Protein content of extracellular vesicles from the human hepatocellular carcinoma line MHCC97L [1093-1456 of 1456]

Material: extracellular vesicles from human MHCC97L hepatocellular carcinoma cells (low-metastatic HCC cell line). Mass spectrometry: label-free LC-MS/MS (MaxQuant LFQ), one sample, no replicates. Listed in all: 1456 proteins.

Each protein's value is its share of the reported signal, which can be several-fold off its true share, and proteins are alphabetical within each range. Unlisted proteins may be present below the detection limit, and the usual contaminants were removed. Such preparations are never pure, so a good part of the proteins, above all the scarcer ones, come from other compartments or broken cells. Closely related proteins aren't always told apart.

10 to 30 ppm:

| gene | protein | annotated in |
| --- | --- | --- |
| ABCF1 | ATP-binding cassette sub-family F member 1 | cytoplasm and nucleus |
| ABCF2 | ATP-binding cassette sub-family F member 2 |  |
| ABHD10 | Palmitoyl-protein thioesterase ABHD10, mitochondrial | mitochondrion |
| ABRAXAS2 | BRISC complex subunit Abraxas 2 | cytoplasm and nucleus |
| ACBD3 | Golgi resident protein GCP60 | Golgi and mitochondrion |
| ACE | Angiotensin-converting enzyme | cell membrane and cytoplasm |
| ADAM9 | Disintegrin and metalloproteinase domain-containing protein 9 | cell membrane and secreted |
| ADRM1 | Proteasomal ubiquitin receptor ADRM1 | cytoplasm and nucleus |
| ADSL | Adenylosuccinate lyase |  |
| AHNAK | Neuroblast differentiation-associated protein AHNAK | nucleus |
| AHSA1 | Activator of 90 kDa heat shock protein ATPase homolog 1 | cytoplasm and cytosol |
| ALDH16A1 | Aldehyde dehydrogenase family 16 member A1 |  |
| ALDOC | Fructose-bisphosphate aldolase C |  |
| AP3D1 | AP-3 complex subunit delta-1 | cytoplasm and Golgi |
| ARFGAP1 | ADP-ribosylation factor GTPase-activating protein 1 | cytoplasm and Golgi |
| ARHGAP1 | Rho GTPase-activating protein 1 | cytoplasm |
| ARHGAP35 | Rho GTPase-activating protein 35 | cytoplasm and cytoskeleton |
| ARHGEF1 | Rho guanine nucleotide exchange factor 1 | cytoplasm and membrane |
| ARHGEF16 | Rho guanine nucleotide exchange factor 16 | cytoplasm |
| ARL2 | ADP-ribosylation factor-like protein 2 | mitochondrion and cytoplasm |
| ARL6IP5 | PRA1 family protein 3 | endoplasmic reticulum and cell membrane |
| ARPC5L | Actin-related protein 2/3 complex subunit 5-like protein | cytoplasm and cytoskeleton |
| ARRDC1 | Arrestin domain-containing protein 1 | cell membrane |
| ATG3 | Ubiquitin-like-conjugating enzyme ATG3 | cytoplasm |
| ATP1B1 | Sodium/potassium-transporting ATPase subunit beta-1 | cell membrane and apical cell membrane |
| ATP2B1 | Plasma membrane calcium-transporting ATPase 1 | cell membrane and basolateral cell membrane |
| ATXN10 | Ataxin-10 | cytoplasm and perinuclear region |
| B4DY32 | Asparagine synthetase [glutamine-hydrolyzing] |  |
| B4E2S2 | Poly [ADP-ribose] polymerase |  |
| BABAM1 | BRISC and BRCA1-A complex member 1 | cytoplasm and nucleus |
| BAG6 | Large proline-rich protein BAG6 | cytoplasm and cytosol |
| BAIAP2L1 | BAR/IMD domain-containing adapter protein 2-like 1 | cytoplasm and cytoskeleton |
| BCAP31 | B-cell receptor-associated protein 31 | endoplasmic reticulum |
| BOLA2 | BolA-like protein 2 | cytoplasm and nucleus |
| BZW1 | eIF5-mimic protein 2 |  |
| BZW2 | eIF5-mimic protein 1 | cytoplasm |
| CARHSP1 | Calcium-regulated heat-stable protein 1 | cytoplasm and p-body |
| CDC37 | Hsp90 co-chaperone Cdc37 | cytoplasm |
| CELF1 | CUGBP Elav-like family member 1 | nucleus and cytoplasm |
| CHL1 | Neural cell adhesion molecule L1-like protein | cell membrane and secreted |
| CIAO1 | Probable cytosolic iron-sulfur protein assembly protein CIAO1 | cytoplasm |
| CKAP5 | Cytoskeleton-associated protein 5 | cytoplasm and cytoskeleton |
| CLEC3B | Tetranectin | secreted |
| CLIC2 | Chloride intracellular channel protein 2 | cytoplasm and membrane |
| CLTB | Clathrin light chain B | cytoplasmic vesicle membrane and membrane |
| COPG2 | Coatomer subunit gamma-2 | cytoplasm and cytosol |
| COPZ1 | Coatomer subunit zeta-1 | cytoplasm and Golgi |
| CRAT | Carnitine O-acetyltransferase | endoplasmic reticulum and peroxisome |
| CROCC | Rootletin | cytoplasm and cytoskeleton |
| CRTAP | Cartilage-associated protein | secreted and extracellular space |
| CRYM | Ketimine reductase mu-crystallin | cytoplasm |
| CSDE1 | Cold shock domain-containing protein E1 | cytoplasm and stress granule |
| CSK | Tyrosine-protein kinase CSK | cytoplasm and cell membrane |
| CSNK1A1 | Casein kinase I isoform alpha | cytoplasm and cytoskeleton |
| CSNK2A1/CSNK2A3 | Casein kinase II subunit alpha | nucleus |
| CST5 | Cystatin-D | secreted |
| CTPS2 | CTP synthase 2 |  |
| CTSZ | Cathepsin Z | lysosome |
| CUL5 | Cullin-5 | nucleus |
| CWF19L1 | CWF19-like protein 1 |  |
| CYB5B | Cytochrome b5 type B | mitochondrion |
| CYRIB | CYFIP-related Rac1 interactor B | membrane and mitochondrion |
| DAZAP1 | DAZ-associated protein 1 | cytoplasm and nucleus |
| DCAF7 | DDB1- and CUL4-associated factor 7 | cytoplasm and nucleus |
| derp12 | dihydrolipoyl dehydrogenase |  |
| DKC1 | H/ACA ribonucleoprotein complex subunit DKC1 | nucleus and nucleolus |
| DKK1 | Dickkopf-related protein 1 | secreted |
| DOCK11 | Dedicator of cytokinesis protein 11 |  |
| DPP4 | Dipeptidyl peptidase 4 | secreted and cell membrane |
| DPY30 | Protein dpy-30 homolog | nucleus and Golgi |
| DSP | Desmoplakin | cell junction and desmosome |
| DYNC1LI2 | Cytoplasmic dynein 1 light intermediate chain 2 | cytoplasm and cytoskeleton |
| EFEMP1 | EGF-containing fibulin-like extracellular matrix protein 1 | secreted and extracellular space |
| EHD4 | EH domain-containing protein 4 | early endosome membrane and recycling endosome membrane |
| EIF2B3 | Translation initiation factor eIF2B subunit gamma | cytoplasm and cytosol |
| EIF2B4 | Translation initiation factor eIF2B subunit delta | cytoplasm and cytosol |
| EIPR1 | EARP and GARP complex-interacting protein 1 | Golgi |
| ELP1 | Elongator complex protein 1 | cytoplasm and nucleus |
| EPS8 | Epidermal growth factor receptor kinase substrate 8 | cytoplasm and cell cortex |
| EXT2 | Exostosin-2 | Golgi and endoplasmic reticulum |
| FAM20C | Extracellular serine/threonine protein kinase FAM20C | Golgi and secreted |
| FAM91A1 | Protein FAM91A1 | Golgi and cytoplasmic vesicle |
| FAM98A | Protein FAM98A |  |
| FAM98B | Protein FAM98B | nucleus and cytoplasm |
| FCGBP | IgGFc-binding protein | secreted |
| FDPS | Farnesyl pyrophosphate synthase | cytoplasm |
| FH | Fumarate hydratase, mitochondrial | mitochondrion and cytoplasm |
| FKBP9 | Peptidyl-prolyl cis-trans isomerase FKBP9 | endoplasmic reticulum |
| FN3K | Fructosamine-3-kinase |  |
| FNTA | Protein farnesyltransferase/geranylgeranyltransferase type-1 subunit alpha |  |
| FTO | Alpha-ketoglutarate-dependent dioxygenase FTO | nucleus and cytoplasm |
| FXR1 | RNA-binding protein FXR1 | cytoplasm and cytoplasmic ribonucleoprotein granule |
| G3BP2 | Ras GTPase-activating protein-binding protein 2 | cytoplasm and stress granule |
| GALE | UDP-glucose 4-epimerase |  |
| GAN | Gigaxonin | cytoplasm and cytoskeleton |
| GMFG | Glia maturation factor gamma |  |
| GMPR2 | GMP reductase 2 |  |
| GNAS | Guanine nucleotide-binding protein G(s) subunit alpha isoforms XLas | cell membrane and apical cell membrane |
| GNPNAT1 | Glucosamine 6-phosphate N-acetyltransferase | Golgi and endosome membrane |
| GPD1L | Glycerol-3-phosphate dehydrogenase 1-like protein | cytoplasm |
| GRB2 | Growth factor receptor-bound protein 2 | nucleus and cytoplasm |
| GRIA3 | Glutamate receptor 3 | cell membrane and postsynaptic cell membrane |
| GSR | Glutathione reductase, mitochondrial | mitochondrion and cytoplasm |
| GSS | Glutathione synthetase |  |
| GSTA2/GSTA1 | Glutathione S-transferase A2 | cytoplasm |
| GSTK1 | Glutathione S-transferase kappa 1 | peroxisome |
| GSTT2B/GSTT2 | Glutathione S-transferase theta-2B | cytoplasm and cytosol |
| HDLBP | Vigilin | cytoplasm and nucleus |
| HECTD3 | E3 ubiquitin-protein ligase HECTD3 | cytoplasm and perinuclear region |
| HIP1R | Huntingtin-interacting protein 1-related protein | cytoplasm and perinuclear region |
| HMOX1 | Heme oxygenase 1 | endoplasmic reticulum |
| HNRNPAB | Heterogeneous nuclear ribonucleoprotein A/B | nucleus and cytoplasm |
| HSPA4L | Heat shock 70 kDa protein 4L | cytoplasm and nucleus |
| HSPA9 | Stress-70 protein, mitochondrial | mitochondrion and nucleus |
| HTATSF1 | 17S U2 SnRNP complex component HTATSF1 | nucleus and chromosome |
| IFI35 | Interferon-induced 35 kDa protein | cytoplasm and nucleus |
| IGSF8 | Immunoglobulin superfamily member 8 | cell membrane |
| IMPDH1 | Inosine-5'-monophosphate dehydrogenase 1 | cytoplasm and nucleus |
| IMPDH2 | Inosine-5'-monophosphate dehydrogenase 2 | cytoplasm and nucleus |
| ITGA5 | Integrin alpha-5 | cell membrane and cell junction |
| KHSRP | Far upstream element-binding protein 2 | nucleus and cytoplasm |
| KIF21A | Kinesin-like protein KIF21A | cytoplasm and cytoskeleton |
| LAMA5 | Laminin subunit alpha-5 | secreted and extracellular space |
| LANCL2 | LanC-like protein 2 | nucleus and cytoplasm |
| LASP1 | LIM and SH3 domain protein 1 | cytoplasm and cell cortex |
| LIMK2 | LIM domain kinase 2 | cytoplasm and cytoskeleton |
| LSM8 | U6 snRNA-associated Sm-like protein LSm8 | nucleus |
| LTA4H | Leukotriene A-4 hydrolase | cytoplasm |
| LUC7L2 | Putative RNA-binding protein Luc7-like 2 | nucleus and nucleoplasm |
| MAGED2 | Melanoma-associated antigen D2 |  |
| MAP1S | Microtubule-associated protein 1S | nucleus and cytoplasm |
| MAP2K2 | Dual specificity mitogen-activated protein kinase kinase 2 | cytoplasm and membrane |
| MAPK3 | Mitogen-activated protein kinase 3 | cytoplasm and nucleus |
| MATR3 | Matrin-3 | nucleus |
| MBD3 | Methyl-CpG-binding domain protein 3 | nucleus and chromosome |
| MCM7 | DNA replication licensing factor MCM7 | nucleus and chromosome |
| MPI | Mannose-6-phosphate isomerase | cytoplasm |
| MRTO4 | mRNA turnover protein 4 homolog | nucleus and nucleolus |
| MSRA | Mitochondrial peptide methionine sulfoxide reductase | mitochondrion and cytoplasm |
| MTM1 | Myotubularin | cytoplasm and cell membrane |
| MUC5AC | Mucin-5AC | secreted |
| NACA | Nascent polypeptide-associated complex subunit alpha | cytoplasm and nucleus |
| NAXE | NAD(P)H-hydrate epimerase | mitochondrion and secreted |
| NCBP2 | Nuclear cap-binding protein subunit 2 | nucleus and cytoplasm |
| NDRG2 | Protein NDRG2 | cytoplasm and perinuclear region |
| NDUFV1 | NADH dehydrogenase [ubiquinone] flavoprotein 1, mitochondrial | mitochondrion |
| NMD3 | 60S ribosomal export protein NMD3 | cytoplasm and nucleus |
| NOTCH1 | Neurogenic locus notch homolog protein 1 | cell membrane and late endosome membrane |
| NSMAF | Protein FAN |  |
| NT5DC1 | 5'-nucleotidase domain-containing protein 1 |  |
| NUDT19 | Acyl-coenzyme A diphosphatase NUDT19 | peroxisome |
| NUP214 | Nuclear pore complex protein Nup214 | nucleus and nuclear pore complex |
| NUP88 | Nuclear pore complex protein Nup88 | nucleus and nuclear pore complex |
| OAF | Out at first protein homolog |  |
| OCRL | Inositol polyphosphate 5-phosphatase OCRL | cytoplasmic vesicle and phagosome membrane |
| OGA | Protein O-GlcNAcase | nucleus and cytoplasm |
| P4HA2 | Prolyl 4-hydroxylase subunit alpha-2 | endoplasmic reticulum |
| PCOLCE2 | Procollagen C-endopeptidase enhancer 2 | secreted |
| PDE5A | cGMP-specific 3',5'-cyclic phosphodiesterase |  |
| PDIA4 | Protein disulfide-isomerase A4 | endoplasmic reticulum and melanosome |
| PEPD | Xaa-Pro dipeptidase |  |
| PFDN5 | Prefoldin subunit 5 | nucleus and cytoplasm |
| PFDN6 | Prefoldin subunit 6 |  |
| PGM2L1 | Glucose 1,6-bisphosphate synthase | cytoplasm and cytosol |
| PGPEP1 | Pyroglutamyl-peptidase 1 | cytoplasm |
| PIP4K2A/PIP4K2B | Phosphatidylinositol 5-phosphate 4-kinase type-2 alpha | cell membrane and nucleus |
| PLAA | Phospholipase A-2-activating protein | nucleus and cytoplasm |
| PLCG1 | 1-phosphatidylinositol 4,5-bisphosphate phosphodiesterase gamma-1 | cell projection and lamellipodium |
| POLD1 | DNA polymerase delta catalytic subunit | nucleus |
| PON2 | Serum paraoxonase/arylesterase 2 | membrane |
| PPP4R1 | Serine/threonine-protein phosphatase 4 regulatory subunit 1 |  |
| PPP5C | Serine/threonine-protein phosphatase 5 | nucleus and cytoplasm |
| PPP6R3 | Serine/threonine-protein phosphatase 6 regulatory subunit 3 | cytoplasm and nucleus |
| PPWD1 | Peptidylprolyl isomerase domain and WD repeat-containing protein 1 | nucleus |
| PRKACA/PRKACB | cAMP-dependent protein kinase catalytic subunit alpha | cytoplasm and cell membrane |
| PRKAG1 | 5'-AMP-activated protein kinase subunit gamma-1 |  |
| PSME1 | Proteasome activator complex subunit 1 |  |
| PSMG2 | Proteasome assembly chaperone 2 | nucleus |
| PSPC1 | Paraspeckle component 1 | nucleus and nucleolus |
| PTPRS | Protein-tyrosine-phosphatase |  |
| RAB5B | Ras-related protein Rab-5B | cell membrane and early endosome membrane |
| RAP1GDS1 | Rap1 GTPase-GDP dissociation stimulator 1 | cytoplasm and cytosol |
| RAP2B | Ras-related protein Rap-2b | recycling endosome membrane |
| RHOG | Rho-related GTP-binding protein RhoG | cell membrane |
| RIC8A | Chaperone Ric-8A | cytoplasm and cell cortex |
| RIOX2 | Ribosomal oxygenase 2 | nucleus and nucleolus |
| RPA3 | Replication protein A 14 kDa subunit | nucleus |
| RPL10 | Large ribosomal subunit protein uL16 | cytoplasm |
| RPL24 | Large ribosomal subunit protein eL24 | cytoplasm |
| RPL31 | Large ribosomal subunit protein eL31 | cytoplasm |
| RPL38 | Large ribosomal subunit protein eL38 | cytoplasm |
| RPRD1B | Regulation of nuclear pre-mRNA domain-containing protein 1B | nucleus |
| RPS19 | Small ribosomal subunit protein eS19 | cytoplasm and nucleus |
| RPS24 | Small ribosomal subunit protein eS24 | cytoplasm and nucleus |
| RPUSD2 | Pseudouridylate synthase RPUSD2 |  |
| SART3 | Spliceosome associated factor 3, U4/U6 recycling protein | nucleus and nucleoplasm |
| SDC4 | Syndecan-4 | membrane and secreted |
| SDHA | Succinate dehydrogenase [ubiquinone] flavoprotein subunit, mitochondrial | mitochondrion |
| SEC24B | Protein transport protein Sec24B | cytoplasmic vesicle and copii-coated vesicle membrane |
| SEH1L | Nucleoporin SEH1 | chromosome and centromere |
| SELENBP1 | Methanethiol oxidase | nucleus and cytoplasm |
| SETD3 | Actin-histidine N-methyltransferase | cytoplasm and nucleus |
| SF3A2 | Splicing factor 3A subunit 2 | nucleus |
| SH2D4A | SH2 domain-containing protein 4A | cytoplasm |
| SHC1 | SHC-transforming protein 1 | cytoplasm and cell junction |
| SIRT2 | NAD-dependent protein deacetylase sirtuin-2 | nucleus and cytoplasm |
| SKP1 | S-phase kinase-associated protein 1 |  |
| SMAD3/SMAD2 | Mothers against decapentaplegic homolog 3 | cytoplasm and nucleus |
| SMARCD2 | SWI/SNF-related matrix-associated actin-dependent regulator of chromatin subfamily D member 2 | nucleus |
| SMC3 | Structural maintenance of chromosomes protein 3 | nucleus and chromosome |
| SMPD1 | Sphingomyelin phosphodiesterase | lysosome and lipid droplet |
| SMYD5 | Protein-lysine N-trimethyltransferase SMYD5 | cytoplasm |
| SORD | Sorbitol dehydrogenase | mitochondrion and cell projection |
| SPARC | SPARC | secreted and extracellular space |
| SPG21 | Maspardin | cytoplasm and cytosol |
| SRP68 | Signal recognition particle subunit SRP68 | cytoplasm and nucleus |
| SRPK1 | SRSF protein kinase 1 | cytoplasm and nucleus |
| SRPK2 | SRSF protein kinase 2 | cytoplasm and nucleus |
| SRPX | Sushi repeat-containing protein SRPX | cell surface |
| STAT3 | Signal transducer and activator of transcription 3 | cytoplasm and nucleus |
| STK3 | Serine/threonine-protein kinase 3 | cytoplasm and nucleus |
| TAOK3 | Serine/threonine-protein kinase TAO3 | cytoplasm and cell membrane |
| TARDBP | TAR DNA-binding protein 43 | nucleus and cytoplasm |
| THOC2 | THO complex subunit 2 | nucleus and cytoplasm |
| TNXB | Tenascin-X | secreted and extracellular space |
| TOP2A | DNA topoisomerase 2-alpha | cytoplasm and nucleus |
| TRMT112 | Multifunctional methyltransferase subunit TRM112-like protein | nucleus and nucleoplasm |
| TTL | Tubulin--tyrosine ligase |  |
| UBA5 | Ubiquitin-like modifier-activating enzyme 5 | cytoplasm and nucleus |
| UBE2I | SUMO-conjugating enzyme UBC9 | nucleus and cytoplasm |
| UBE2N/UBE2NL | Ubiquitin-conjugating enzyme E2 N | nucleus and cytoplasm |
| UMPS | Uridine 5'-monophosphate synthase |  |
| UNC45A | Protein unc-45 homolog A | cytoplasm and perinuclear region |
| VNN1 | Pantetheinase | cell membrane |
| VPS45 | Vacuolar protein sorting-associated protein 45 | Golgi and endosome membrane |
| VPS4A | Vacuolar protein sorting-associated protein 4A | late endosome membrane and midbody |
| VPS4B | Vacuolar protein sorting-associated protein 4B | late endosome membrane |
| WDR13 | WD repeat-containing protein 13 | nucleus |
| WDR44 | WD repeat-containing protein 44 | cytoplasm and cytosol |
| WNT5A | Protein Wnt-5a | secreted and extracellular space |
| WRAP53 | Telomerase Cajal body protein 1 | nucleus and cajal body |
| ZFPL1 | Zinc finger protein-like 1 | Golgi |
| ZPR1 | Zinc finger protein ZPR1 | nucleus and nucleolus |
| ZW10 | Centromere/kinetochore protein zw10 homolog | cytoplasm and endoplasmic reticulum |
| ZZEF1 | Zinc finger ZZ-type and EF-hand domain-containing protein 1 |  |

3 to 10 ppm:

| gene name | name | annotated in |
| --- | --- | --- |
| AAR2 | Protein AAR2 homolog |  |
| ABR | Active breakpoint cluster region-related protein | cell projection and dendritic spine |
| ANKFY1 | Rabankyrin-5 | cytoplasm and endosome membrane |
| ANP32A | Acidic leucine-rich nuclear phosphoprotein 32 family member A | nucleus and cytoplasm |
| ANTXR1 | Anthrax toxin receptor 1 | cell membrane and cell projection |
| APOL2 | Apolipoprotein L2 | cytoplasm |
| ASAP1 | Arf-GAP with SH3 domain, ANK repeat and PH domain-containing protein 1 | cytoplasm and membrane |
| ATG16L1 | Autophagy-related protein 16-1 | cytoplasm and preautophagosomal structure membrane |
| ATP6V1C1 | V-type proton ATPase subunit C 1 | cytoplasmic vesicle and secretory vesicle |
| B4DS79 | cDNA FLJ56828, highly similar to Adapter-relatedprotein complex 1 beta-1 subunit |  |
| CAVIN3 | Caveolae-associated protein 3 | cytoplasm and membrane |
| CCDC22 | Coiled-coil domain-containing protein 22 | endosome and cytoplasm |
| CERT1 | Ceramide transfer protein | cytoplasm and Golgi |
| CHID1 | Chitinase domain-containing protein 1 | secreted and lysosome |
| CLASP1 | CLIP-associating protein 1 | cytoplasm and cytoskeleton |
| COASY | Bifunctional coenzyme A synthase | cytoplasm and mitochondrion |
| COL18A1 | Collagen alpha-1(XVIII) chain | secreted and extracellular space |
| COMMD9 | COMM domain-containing protein 9 | nucleus and cytoplasmic vesicle |
| CPSF7 | Cleavage and polyadenylation specificity factor subunit 7 | nucleus and cytoplasm |
| CTNNB1 | Catenin beta-1 | cytoplasm and nucleus |
| DDX23 | Probable ATP-dependent RNA helicase DDX23 | nucleus and chromosome |
| DDX27 | Probable ATP-dependent RNA helicase DDX27 | nucleus and nucleolus |
| DDX39A | ATP-dependent RNA helicase DDX39A | nucleus and cytoplasm |
| DIAPH2 | Protein diaphanous homolog 2 | cytoplasm and cytosol |
| DNM1 | Dynamin-1 | cell membrane and membrane |
| DOCK5 | Dedicator of cytokinesis protein 5 | cytoplasm and cell membrane |
| EHBP1L1 | EH domain-binding protein 1-like protein 1 | endosome |
| EML3 | Echinoderm microtubule-associated protein-like 3 | cytoplasm and cytoskeleton |
| FADD | FAS-associated death domain protein | cytoplasm |
| FAH | Fumarylacetoacetase |  |
| FBXO6 | F-box only protein 6 | cytoplasm |
| FMR1 | Fragile X messenger ribonucleoprotein 1 | cytoplasm and cytoplasmic ribonucleoprotein granule |
| GALNT7 | N-acetylgalactosaminyltransferase 7 | Golgi |
| GET4 | Golgi to ER traffic protein 4 homolog | cytoplasm and cytosol |
| GIT1 | ARF GTPase-activating protein GIT1 | cytoplasm and synapse |
| GOLGB1 | Golgin subfamily B member 1 | Golgi |
| HEATR5B | HEAT repeat-containing protein 5B | cytoplasm and perinuclear region |
| HERC4 | Probable E3 ubiquitin-protein ligase HERC4 | cytoplasm and cytosol |
| IFRD1 | Interferon-related developmental regulator 1 |  |
| IGBP1 | Immunoglobulin-binding protein 1 | cytoplasm |
| INF2 | Inverted formin-2 | cytoplasm and perinuclear region |
| KATNB1 | Katanin p80 WD40 repeat-containing subunit B1 | cytoplasm and cytoskeleton |
| KIFBP | KIF-binding protein | cytoplasm and cytoskeleton |
| KPNA1 | Importin subunit alpha-5 | cytoplasm and nucleus |
| L1RE1 | LINE-1 retrotransposable element ORF1 protein | nucleus and nucleolus |
| MARCKS | Myristoylated alanine-rich C-kinase substrate | cell membrane and cytoplasm |
| MCMBP | Mini-chromosome maintenance complex-binding protein | nucleus |
| MED1 | Mediator of RNA polymerase II transcription subunit 1 | nucleus |
| MOCOS | Molybdenum cofactor sulfurase |  |
| MTMR2 | Phosphatidylinositol-3,5-bisphosphate 3-phosphatase MTMR2 | cytoplasm and early endosome membrane |
| NAPG | Gamma-soluble NSF attachment protein | membrane and Golgi |
| NEK9 | Serine/threonine-protein kinase Nek9 | cytoplasm and nucleus |
| NFIC/NFIA | Nuclear factor 1 C-type | nucleus |
| NPEPL1 | Probable aminopeptidase NPEPL1 |  |
| NTN4 | Netrin-4 | secreted and extracellular space |
| NUBP1 | Cytosolic Fe-S cluster assembly factor NUBP1 | cytoplasm and nucleus |
| OGT | UDP-N-acetylglucosamine--peptide N-acetylglucosaminyltransferase 110 kDa subunit | nucleus and cytoplasm |
| OPA1 | Dynamin-like GTPase OPA1, mitochondrial | mitochondrion |
| OTUD7B | OTU domain-containing protein 7B | cytoplasm and nucleus |
| PALS2 | Protein PALS2 | membrane |
| PCYOX1L | Prenylcysteine oxidase 1-like | secreted |
| PIK3CB | Phosphatidylinositol 4,5-bisphosphate 3-kinase catalytic subunit beta isoform | cytoplasm and nucleus |
| PIK3R1 | Phosphatidylinositol 3-kinase regulatory subunit alpha |  |
| PIK3R4 | Phosphoinositide 3-kinase regulatory subunit 4 | late endosome and cytoplasmic vesicle |
| PLAUR | Urokinase plasminogen activator surface receptor | cell membrane and cell projection |
| PPIB | Peptidyl-prolyl cis-trans isomerase B | virion and endoplasmic reticulum |
| PPIL4 | Peptidyl-prolyl cis-trans isomerase-like 4 | nucleus |
| PPP2R5A | Serine/threonine-protein phosphatase 2A 56 kDa regulatory subunit alpha isoform | cytoplasm and nucleus |
| PPP2R5D | Serine/threonine-protein phosphatase 2A 56 kDa regulatory subunit delta isoform | cytoplasm and nucleus |
| PRDX3 | Thioredoxin-dependent peroxide reductase, mitochondrial | mitochondrion and cytoplasm |
| PRKCD | Protein kinase C delta type | cytoplasm and perinuclear region |
| PRKCI | Protein kinase C iota type | cytoplasm and membrane |
| PRPF31 | U4/U6 small nuclear ribonucleoprotein Prp31 | nucleus and cajal body |
| PTPN1 | Tyrosine-protein phosphatase non-receptor type 1 | endoplasmic reticulum |
| PTPN6 | Tyrosine-protein phosphatase non-receptor type 6 | cytoplasm and nucleus |
| PUS1 | Pseudouridylate synthase 1 homolog | mitochondrion and nucleus |
| RAB27B | Ras-related protein Rab-27B | membrane and late endosome |
| RAB8B | Ras-related protein Rab-8B | cell membrane and cytoplasmic vesicle |
| RBM12 | RNA-binding protein 12 | nucleus |
| REEP5 | Receptor expression-enhancing protein 5 | endoplasmic reticulum and sarcoplasmic reticulum membrane |
| RELA | Transcription factor p65 | nucleus and cytoplasm |
| SBNO1 | Protein strawberry notch homolog 1 | nucleus |
| SEMA7A | Semaphorin-7A | cell membrane |
| SIRT5 | NAD-dependent protein deacylase sirtuin-5, mitochondrial | mitochondrion and cytoplasm |
| SLC16A3 | Monocarboxylate transporter 4 | cell membrane and basolateral cell membrane |
| SMARCD1 | SWI/SNF-related matrix-associated actin-dependent regulator of chromatin subfamily D member 1 | nucleus |
| SNX9 | Sorting nexin-9 | cytoplasmic vesicle membrane and cell membrane |
| STK39 | STE20/SPS1-related proline-alanine-rich protein kinase | cytoplasm and nucleus |
| STXBP1 | Syntaxin-binding protein 1 | cytoplasm and cytosol |
| THG1L | Probable tRNA(His) guanylyltransferase | cytoplasm and mitochondrion |
| TPBG | Trophoblast glycoprotein | cell membrane |
| TPM4 | Tropomyosin alpha-4 chain | cytoplasm and cytoskeleton |
| TRIP6 | Thyroid receptor-interacting protein 6 | cytoplasm and cytoskeleton |
| UBE2C | Ubiquitin-conjugating enzyme E2 C |  |
| UBR1 | E3 ubiquitin-protein ligase UBR1 | cytoplasm and cytosol |
| UTP25 | U3 small nucleolar RNA-associated protein 25 homolog | nucleus and nucleolus |
| VAV2 | Guanine nucleotide exchange factor VAV2 |  |
| WBP2 | WW domain-binding protein 2 | cytoplasm and nucleus |

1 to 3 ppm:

| gene | protein name | annotated in |
| --- | --- | --- |
| AAK1 | AP2-associated protein kinase 1 | cell membrane and membrane |
| AMDHD1 | Probable imidazolonepropionase |  |
| ANLN | Anillin | nucleus and cytoplasm |
| BIN1 | Myc box-dependent-interacting protein 1 |  |
| COL2A1 | Collagen alpha-1(II) chain | secreted and extracellular space |
| EFL1 | Elongation factor-like GTPase 1 |  |
| EPB41L1 | Band 4.1-like protein 1 | cytoplasm and cytoskeleton |
| EPHB2/EPHA7 | Ephrin type-B receptor 2 | cell membrane and cell projection |
| GALNT10 | Polypeptide N-acetylgalactosaminyltransferase 10 | Golgi |
| GIPC1 | PDZ domain-containing protein GIPC1 | cytoplasm and membrane |
| KPTN | KICSTOR complex protein kaptin | lysosome and cell projection |
| LUC7L | Putative RNA-binding protein Luc7-like 1 |  |
| MMP2 | 72 kDa type IV collagenase | secreted and extracellular space |
| NUDCD2 | NudC domain-containing protein 2 | chromosome and centromere |
| PRUNE1 | Exopolyphosphatase PRUNE1 | cytoplasm and nucleus |
| RAD21/RAD21L1 | Double-strand-break repair protein rad21 homolog | nucleus and chromosome |
| SOS1 | Son of sevenless homolog 1 |  |
| STAT5B | Signal transducer and activator of transcription 5B | cytoplasm and nucleus |
| TRAF2 | TNF receptor-associated factor 2 | cytoplasm |
| VPS51 | Vacuolar protein sorting-associated protein 51 homolog | Golgi and recycling endosome |
| WDR43 | WD repeat-containing protein 43 | nucleus and nucleolus |